Glycine max LOC100791677 (Diaminopimelate decarboxylase)

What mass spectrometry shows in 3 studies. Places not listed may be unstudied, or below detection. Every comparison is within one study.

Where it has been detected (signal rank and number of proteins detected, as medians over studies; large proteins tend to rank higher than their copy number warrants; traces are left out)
- tofu	#910 of 1300 (1 study)
- leaf	#2900 of 7200 (1 study)
- root	#3400 of 5500 (1 study)